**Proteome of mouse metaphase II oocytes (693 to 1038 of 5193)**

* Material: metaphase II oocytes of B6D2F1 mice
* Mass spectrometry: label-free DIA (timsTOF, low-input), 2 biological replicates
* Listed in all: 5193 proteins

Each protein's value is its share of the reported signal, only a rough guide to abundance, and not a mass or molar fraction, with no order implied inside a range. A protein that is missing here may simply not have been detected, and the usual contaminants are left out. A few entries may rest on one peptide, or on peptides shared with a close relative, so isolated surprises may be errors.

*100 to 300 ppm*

| Gene | Description |
| --- | --- |
| Aaas | Aladin |
| Aars1 | Alanine--tRNA ligase, cytoplasmic |
| Abcf3 | ATP-binding cassette sub-family F member 3 |
| Abi1 | Abl interactor 1 |
| Acad10 | Acyl-CoA dehydrogenase family member 10 |
| Acadsb | Short/branched chain specific acyl-CoA dehydrogenase, mitochondrial |
| Accsl | Probable inactive 1-aminocyclopropane-1-carboxylate synthase-like protein 2 |
| Acot9 | Acyl-coenzyme A thioesterase 9, mitochondrial |
| Actr3 | Actin-related protein 3 |
| Adam10 | Disintegrin and metalloproteinase domain-containing protein 10 |
| Adgrg1 | Adhesion G-protein coupled receptor G1 |
| Adh5 | Alcohol dehydrogenase class-3 |
| Adpgk | ADP-dependent glucokinase |
| Adrm1 | Proteasomal ubiquitin receptor ADRM1 |
| Adsl | Adenylosuccinate lyase |
| Akr1b7 | Aldo-keto reductase family 1 member B7 |
| Aldh1b1 | Aldehyde dehydrogenase X, mitochondrial |
| Amacr | Alpha-methylacyl-CoA racemase |
| Ap2m1 | AP-2 complex subunit mu |
| Arhgef7 | Rho guanine nucleotide exchange factor 7 |
| Arl1 | ADP-ribosylation factor-like protein 1 |
| Arl2 | ADP-ribosylation factor-like protein 2 |
| Arpc1b | Actin-related protein 2/3 complex subunit 1B |
| Arpc2 | Actin-related protein 2/3 complex subunit 2 |
| Arpc3 | Actin-related protein 2/3 complex subunit 3 |
| Asap2 | Arf-GAP with SH3 domain, ANK repeat and PH domain-containing protein 2 |
| Aspm | Abnormal spindle-like microcephaly-associated protein homolog |
| Atg12 | Ubiquitin-like protein ATG12 |
| Atp1a3 | Sodium/potassium-transporting ATPase subunit alpha-3 |
| Atp1b3 | Sodium/potassium-transporting ATPase subunit beta-3 |
| Atp5f1e | ATP synthase F(1) complex subunit epsilon, mitochondrial |
| Atp5mg | ATP synthase F(0) complex subunit g, mitochondrial |
| Atp5mk | ATP synthase F(0) complex subunit k, mitochondrial |
| Atp5pd | ATP synthase peripheral stalk subunit d, mitochondrial |
| Atp6ap2 | Renin receptor |
| Atxn2l | Ataxin-2-like protein |
| Bag6 | Large proline-rich protein BAG6 |
| Blmh | Bleomycin hydrolase |
| Bod1 | Biorientation of chromosomes in cell division protein 1 |
| Bola2 | BolA-like protein 2 |
| Brwd3 | Bromodomain and WD repeat-containing protein 3 |
| Bscl2 | Seipin |
| Bsg | Basigin |
| C2cd5 | C2 domain-containing protein 5 |
| Camk2g | Calcium/calmodulin-dependent protein kinase type II subunit gamma |
| Cap1 | Adenylyl cyclase-associated protein 1 |
| Cars1 | Cysteine--tRNA ligase, cytoplasmic |
| Cc2d1b | Coiled-coil and C2 domain-containing protein 1B |
| Cd9 | CD9 antigen |
| Cdc37 | Hsp90 co-chaperone Cdc37 |
| Cers6 | Ceramide synthase 6 |
| Chchd2 | Coiled-coil-helix-coiled-coil-helix domain-containing protein 2 |
| Chmp1a | Charged multivesicular body protein 1a |
| Cisd1 | CDGSH iron-sulfur domain-containing protein 1 |
| Clic4 | Chloride intracellular channel protein 4 |
| Clybl | Citramalyl-CoA lyase, mitochondrial |
| Cmpk2 | UMP-CMP kinase 2, mitochondrial |
| Cnbp | CCHC-type zinc finger nucleic acid binding protein |
| Cnn3 | Calponin-3 |
| Cnot1 | CCR4-NOT transcription complex subunit 1 |
| Cnpy4 | Protein canopy homolog 4 |
| Copb1 | Coatomer subunit beta |
| Copg1 | Coatomer subunit gamma-1 |
| Copg2 | Coatomer subunit gamma-2 |
| Cops6 | COP9 signalosome complex subunit 6 |
| Copz1 | Coatomer subunit zeta-1 |
| Cox5b | Cytochrome c oxidase subunit 5B, mitochondrial |
| Cox6a1 | Cytochrome c oxidase subunit 6A1, mitochondrial |
| Cox7a2l | Cytochrome c oxidase subunit 7A2-like, mitochondrial |
| Crk | Adapter molecule crk |
| Ctnnb1 | Catenin beta-1 |
| Ctps2 | CTP synthase 2 |
| Ctsd | Cathepsin D |
| Cul2 | Cullin-2 |
| Cul4b | Cullin-4B |
| Dars1 | Aspartate--tRNA ligase, cytoplasmic |
| Dclk1 | Serine/threonine-protein kinase DCLK1 |
| Dcp1a | mRNA-decapping enzyme 1A |
| Dcun1d5 | DCN1-like protein 5 |
| Ddx39b | Spliceosome RNA helicase Ddx39b |
| Depdc7 | DEP domain-containing protein 7 |
| Dhodh | Dihydroorotate dehydrogenase (quinone), mitochondrial |
| Dnaja1 | DnaJ homolog subfamily A member 1 |
| Dnaja2 | DnaJ homolog subfamily A member 2 |
| Dnaja3 | DnaJ homolog subfamily A member 3, mitochondrial |
| Dnajb4 | DnaJ homolog subfamily B member 4 |
| Dnajc3 | DnaJ homolog subfamily C member 3 |
| Dnajc8 | DnaJ homolog subfamily C member 8 |
| Dnm2 | Dynamin-2 |
| Dtx2 | Probable E3 ubiquitin-protein ligase DTX2 |
| Dync1li1 | Cytoplasmic dynein 1 light intermediate chain 1 |
| Echs1 | Enoyl-CoA hydratase, mitochondrial |
| Eci1 | Enoyl-CoA delta isomerase 1, mitochondrial |
| Edc4 | Enhancer of mRNA-decapping protein 4 |
| Efl1 | Elongation factor-like GTPase 1 |
| Ehd4 | EH domain-containing protein 4 |
| Ehmt2 | Histone-lysine N-methyltransferase EHMT2 |
| Eif2b1 | Translation initiation factor eIF2B subunit alpha |
| Eif2s3x | Eukaryotic translation initiation factor 2 subunit 3, X-linked |
| Eif3c | Eukaryotic translation initiation factor 3 subunit C |
| Eif3i | Eukaryotic translation initiation factor 3 subunit I |
| Eif4a2 | Eukaryotic initiation factor 4A-II |
| Eif4b | Eukaryotic translation initiation factor 4B |
| Eif4g1 | Eukaryotic translation initiation factor 4 gamma 1 |
| Eif4g2 | Eukaryotic translation initiation factor 4 gamma 2 |
| Eif4h | Eukaryotic translation initiation factor 4H |
| Eif6 | Eukaryotic translation initiation factor 6 |
| Epb41l2 | Band 4.1-like protein 2 |
| Etfa | Electron transfer flavoprotein subunit alpha, mitochondrial |
| Etfdh | Electron transfer flavoprotein-ubiquinone oxidoreductase, mitochondrial |
| Exoc5 | Exocyst complex component 5 |
| Farsa | Phenylalanine--tRNA ligase alpha subunit |
| Farsb | Phenylalanine--tRNA ligase beta subunit |
| Fbxl22 | F-box and leucine-rich protein 22 |
| Fhip1a | FHF complex subunit HOOK-interacting protein 1A |
| Fis1 | Mitochondrial fission 1 protein |
| Fsd1 | Fibronectin type III and SPRY domain-containing protein 1 |
| Gfus | GDP-L-fucose synthase |
| Glo1 | Lactoylglutathione lyase |
| Gmps | GMP synthase [glutamine-hydrolyzing] |
| Gnb4 | Guanine nucleotide-binding protein subunit beta-4 |
| Gnl1 | Guanine nucleotide-binding protein-like 1 |
| Gnpda1 | Glucosamine-6-phosphate deaminase 1 |
| Gosr2 | Golgi SNAP receptor complex member 2 |
| Gpx1 | Glutathione peroxidase 1 |
| Gpx3 | Glutathione peroxidase 3 |
| Gsr | Glutathione reductase, mitochondrial |
| H1-3 | Histone H1.3 |
| Hat1 | Histone acetyltransferase type B catalytic subunit |
| Hdac6 | Protein deacetylase HDAC6 |
| Hmces | Abasic site processing protein HMCES |
| Ide | Insulin-degrading enzyme |
| Idh3g | Isocitrate dehydrogenase [NAD] subunit gamma 1, mitochondrial |
| Igf2bp3 | Insulin-like growth factor 2 mRNA-binding protein 3 |
| Ist1 | IST1 homolog |
| Isyna1 | Inositol-3-phosphate synthase 1 |
| Ivd | Isovaleryl-CoA dehydrogenase, mitochondrial |
| Jam3 | Junctional adhesion molecule C |
| Kntc1 | Kinetochore-associated protein 1 |
| Lpin2 | Phosphatidate phosphatase LPIN2 |
| Lsm1 | U6 snRNA-associated Sm-like protein LSm1 |
| Lsm2 | U6 snRNA-associated Sm-like protein LSm2 |
| Lsm4 | U6 snRNA-associated Sm-like protein LSm4 |
| Lypla1 | Acyl-protein thioesterase 1 |
| Lypla2 | Acyl-protein thioesterase 2 |
| Lyrm4 | LYR motif-containing protein 4 |
| Mapre2 | Microtubule-associated protein RP/EB family member 2 |
| Mark2 | Serine/threonine-protein kinase MARK2 |
| Mdm4 | Protein Mdm4 |
| Me2 | NAD-dependent malic enzyme, mitochondrial |
| Metap2 | Methionine aminopeptidase 2 |
| Micos10 | MICOS complex subunit Mic10 |
| Micos13 | MICOS complex subunit MIC13 |
| Mindy1 | Ubiquitin carboxyl-terminal hydrolase MINDY-1 |
| Mink1 | Misshapen-like kinase 1 |
| Mob1b/Mob1a | MOB kinase activator 1B |
| Mphosph6 | M-phase phosphoprotein 6 |
| Mtco1 | Cytochrome c oxidase subunit 1 |
| Mtco2 | Cytochrome c oxidase subunit 2 |
| Mthfd1l | Monofunctional C1-tetrahydrofolate synthase, mitochondrial |
| Mtx1 | Metaxin-1 |
| Myo5b | Unconventional myosin-Vb |
| Myo6 | Unconventional myosin-VI |
| Myrf | Myelin regulatory factor |
| Naalad2 | N-acetylated-alpha-linked acidic dipeptidase 2 |
| Nadk2 | NAD kinase 2, mitochondrial |
| Nans | N-acetylneuraminate-9-phosphate synthase |
| Nap1l1 | Nucleosome assembly protein 1-like 1 |
| Napa | Alpha-soluble NSF attachment protein |
| Naxe | NAD(P)H-hydrate epimerase |
| Ncl | Nucleolin |
| Ndfip2 | NEDD4 family-interacting protein 2 |
| Ndufa12 | NADH dehydrogenase [ubiquinone] 1 alpha subcomplex subunit 12 |
| Ndufb10 | NADH dehydrogenase [ubiquinone] 1 beta subcomplex subunit 10 |
| Ndufb6 | NADH dehydrogenase [ubiquinone] 1 beta subcomplex subunit 6 |
| Ndufs7 | NADH dehydrogenase [ubiquinone] iron-sulfur protein 7, mitochondrial |
| Ngly1 | Peptide-N(4)-(N-acetyl-beta-glucosaminyl)asparagine amidase |
| Nherf1 | Na(+)/H(+) exchange regulatory cofactor NHE-RF1 |
| Nhsl1 | NHS-like protein 1 |
| Nipsnap1 | Protein NipSnap homolog 1 |
| Nlrp9a | NACHT, LRR and PYD domains-containing protein 9A |
| Nrdc | Nardilysin |
| Nudt14 | Uridine diphosphate glucose pyrophosphatase NUDT14 |
| Nudt7 | Peroxisomal coenzyme A diphosphatase NUDT7 |
| Obsl1 | Obscurin-like protein 1 |
| Oog2 | Oogenesin-2 |
| Osbpl8 | Oxysterol-binding protein-related protein 8 |
| Ostf1 | Osteoclast-stimulating factor 1 |
| Parp12 | Protein mono-ADP-ribosyltransferase PARP12 |
| Pcbd1 | Pterin-4-alpha-carbinolamine dehydratase |
| Pccb | Propionyl-CoA carboxylase beta chain, mitochondrial |
| Pdcd2l | Programmed cell death protein 2-like |
| Pdzk1 | Na(+)/H(+) exchange regulatory cofactor NHE-RF3 |
| Pex13 | Peroxisomal membrane protein PEX13 |
| Pfdn2 | Prefoldin subunit 2 |
| Pfkl | ATP-dependent 6-phosphofructokinase, liver type |
| Pgam5 | Serine/threonine-protein phosphatase PGAM5, mitochondrial |
| Pgd | 6-phosphogluconate dehydrogenase, decarboxylating |
| Pgm1 | Phosphoglucomutase-1 |
| Pgrmc2 | Membrane-associated progesterone receptor component 2 |
| Phgdh | D-3-phosphoglycerate dehydrogenase |
| Pi4k2a | Phosphatidylinositol 4-kinase type 2-alpha |
| Pigs | GPI-anchor transamidase component PIGS |
| Pik3ca | Phosphatidylinositol 4,5-bisphosphate 3-kinase catalytic subunit alpha isoform |
| Pik3cd | Phosphatidylinositol 4,5-bisphosphate 3-kinase catalytic subunit delta isoform |
| Pik3r1 | Phosphatidylinositol 3-kinase regulatory subunit alpha |
| Pik3r4 | Phosphoinositide 3-kinase regulatory subunit 4 |
| Pitrm1 | Presequence protease, mitochondrial |
| Plch1 | 1-phosphatidylinositol 4,5-bisphosphate phosphodiesterase eta-1 |
| Pld1 | Phospholipase D1 |
| Plin3 | Perilipin-3 |
| Plxnb2 | Plexin-B2 |
| Pnpo | Pyridoxine-5'-phosphate oxidase |
| Ppm1b | Protein phosphatase 1B |
| Ppp1ca | Serine/threonine-protein phosphatase PP1-alpha catalytic subunit |
| Ppp2r5c | Serine/threonine-protein phosphatase 2A 56 kDa regulatory subunit gamma isoform |
| Ppp4r1 | Serine/threonine-protein phosphatase 4 regulatory subunit 1 |
| Ppp6c | Serine/threonine-protein phosphatase 6 catalytic subunit |
| Preb | Guanine nucleotide-exchange factor SEC12 |
| Prkcd | Protein kinase C delta type |
| Prox1 | Prospero homeobox protein 1 |
| Prune1 | Exopolyphosphatase PRUNE1 |
| Psma2 | Proteasome subunit alpha type-2 |
| Psmb2 | Proteasome subunit beta type-2 |
| Psmb5 | Proteasome subunit beta type-5 |
| Psmc2 | 26S proteasome regulatory subunit 7 |
| Psmd1 | 26S proteasome non-ATPase regulatory subunit 1 |
| Psmd13 | 26S proteasome non-ATPase regulatory subunit 13 |
| Psmd3 | 26S proteasome non-ATPase regulatory subunit 3 |
| Psmd8 | 26S proteasome non-ATPase regulatory subunit 8 |
| Ptgis | Prostacyclin synthase |
| Ptpn18 | Tyrosine-protein phosphatase non-receptor type 18 |
| Rab10 | Ras-related protein Rab-10 |
| Rab18 | Ras-related protein Rab-18 |
| Rab1b | Ras-related protein Rab-1B |
| Rab27a | Ras-related protein Rab-27A |
| Rab32 | Ras-related protein Rab-32 |
| Rab38 | Ras-related protein Rab-38 |
| Rab4b | Ras-related protein Rab-4B |
| Rab6a | Ras-related protein Rab-6A |
| Rab8a | Ras-related protein Rab-8A |
| Rabggta | Geranylgeranyl transferase type-2 subunit alpha |
| Rabl3 | Rab-like protein 3 |
| Rad21 | Double-strand-break repair protein rad21 homolog |
| Rars2 | Probable arginine--tRNA ligase, mitochondrial |
| Rcc2 | Protein RCC2 |
| Rdh10 | Retinol dehydrogenase 10 |
| Reep5 | Receptor expression-enhancing protein 5 |
| Retreg2 | Reticulophagy regulator 2 |
| Rexo2 | Oligoribonuclease, mitochondrial |
| Rida | 2-iminobutanoate/2-iminopropanoate deaminase |
| Rnf220 | E3 ubiquitin-protein ligase Rnf220 |
| Rnf34 | E3 ubiquitin-protein ligase RNF34 |
| Rpa1 | Replication protein A 70 kDa DNA-binding subunit |
| Rpa3 | Replication protein A 14 kDa subunit |
| Rpl14 | Large ribosomal subunit protein eL14 |
| Rpl17 | Large ribosomal subunit protein uL22 |
| Rpl18a | Large ribosomal subunit protein eL20 |
| Rpl21 | Large ribosomal subunit protein eL21 |
| Rpl24 | Large ribosomal subunit protein eL24 |
| Rpl26 | Large ribosomal subunit protein uL24 |
| Rpl28 | Large ribosomal subunit protein eL28 |
| Rpl29 | Large ribosomal subunit protein eL29 |
| Rpl35 | Large ribosomal subunit protein uL29 |
| Rplp0 | Large ribosomal subunit protein uL10 |
| Rpn2 | Dolichyl-diphosphooligosaccharide--protein glycosyltransferase subunit 2 |
| Rps10 | Small ribosomal subunit protein eS10 |
| Rps13 | Small ribosomal subunit protein uS15 |
| Rps15a | Small ribosomal subunit protein uS8 |
| Rps23 | Small ribosomal subunit protein uS12 |
| Rps29 | Small ribosomal subunit protein uS14 |
| Rps3a | Small ribosomal subunit protein eS1 |
| Rps5 | Small ribosomal subunit protein uS7 |
| Rps8 | Small ribosomal subunit protein eS8 |
| Rtcb | RNA-splicing ligase RtcB homolog |
| Ruvbl1 | RuvB-like 1 |
| Ruvbl2 | RuvB-like 2 |
| Saraf | Store-operated calcium entry-associated regulatory factor |
| Sbds | Ribosome maturation protein SBDS |
| Sdhb | Succinate dehydrogenase [ubiquinone] iron-sulfur subunit, mitochondrial |
| Sec13 | Protein SEC13 homolog |
| Sec23a | Protein transport protein Sec23A |
| Sec61a1 | Protein transport protein Sec61 subunit alpha isoform 1 |
| Sfpq | Splicing factor, proline- and glutamine-rich |
| Sin3a | Paired amphipathic helix protein Sin3a |
| Slc25a10 | Mitochondrial dicarboxylate carrier |
| Slc25a15 | Mitochondrial ornithine transporter 1 |
| Slc25a35 | Solute carrier family 25 member 35 |
| Slc30a3 | Probable proton-coupled zinc antiporter SLC30A3 |
| Slit2 | Slit homolog 2 protein |
| Snrpg | Small nuclear ribonucleoprotein G |
| Snx9 | Sorting nexin-9 |
| Spast | Spastin |
| Srrm2 | Serine/arginine repetitive matrix protein 2 |
| Srsf3 | Serine/arginine-rich splicing factor 3 |
| Srsf7 | Serine/arginine-rich splicing factor 7 |
| Ssrp1 | FACT complex subunit SSRP1 |
| Stat3 | Signal transducer and activator of transcription 3 |
| Stbd1 | Starch-binding domain-containing protein 1 |
| Stg | Uncharacterized protein C6orf15 homolog |
| Stoml2 | Stomatin-like protein 2, mitochondrial |
| Strn | Striatin |
| Stx5 | Syntaxin-5 |
| Supt16h | FACT complex subunit SPT16 |
| Surf6 | Surfeit locus protein 6 |
| Syngr3 | Synaptogyrin-3 |
| Taldo1 | Transaldolase |
| Tardbp | TAR DNA-binding protein 43 |
| Tars1 | Threonine--tRNA ligase 1, cytoplasmic |
| Tax1bp3 | Tax1-binding protein 3 |
| Tbcb | Tubulin-folding cofactor B |
| Tcea1 | Transcription elongation factor A protein 1 |
| Tcl1b4 | Protein TCL1B4 |
| Tfam | Transcription factor A, mitochondrial |
| Timm44 | Mitochondrial import inner membrane translocase subunit TIM44 |
| Tnik | Traf2 and NCK-interacting protein kinase |
| Tnks1bp1 | 182 kDa tankyrase-1-binding protein |
| Tnpo1 | Transportin-1 |
| Tomm70 | Mitochondrial import receptor subunit TOM70 |
| Tpd52l2 | Tumor protein D54 |
| Tpt1 | Translationally-controlled tumor protein |
| Trap1 | Heat shock protein 75 kDa, mitochondrial |
| Tspan3 | Tetraspanin-3 |
| Ttll12 | Tubulin--tyrosine ligase-like protein 12 |
| Tubb3 | Tubulin beta-3 chain |
| Tusc3 | Dolichyl-diphosphooligosaccharide--protein glycosyltransferase subunit TUSC3 |
| Txndc12 | Thioredoxin domain-containing protein 12 |
| Ube2d2 | Ubiquitin-conjugating enzyme E2 D2 |
| Ube2h | Ubiquitin-conjugating enzyme E2 H |
| Ube2q2 | Ubiquitin-conjugating enzyme E2 Q2 |
| Ube2z | Ubiquitin-conjugating enzyme E2 Z |
| Ubfd1 | Ubiquitin domain-containing protein UBFD1 |
| Ubl4a | Ubiquitin-like protein 4A |
| Uggt1 | UDP-glucose:glycoprotein glucosyltransferase 1 |
| Upp1 | Uridine phosphorylase 1 |
| Uqcr10 | Cytochrome b-c1 complex subunit 9 |
| Usp14 | Ubiquitin carboxyl-terminal hydrolase 14 |
| Usp19 | Ubiquitin carboxyl-terminal hydrolase 19 |
| Usp7 | Ubiquitin carboxyl-terminal hydrolase 7 |
| Vma21 | Vacuolar ATPase assembly integral membrane protein Vma21 |
| Vps29 | Vacuolar protein sorting-associated protein 29 |
| Vti1b | Vesicle transport through interaction with t-SNAREs homolog 1B |
| Washc4 | WASH complex subunit 4 |
| Wdr13 | WD repeat-containing protein 13 |
| Wnk2 | Serine/threonine-protein kinase WNK2 |
| Xrcc5 | X-ray repair cross-complementing protein 5 |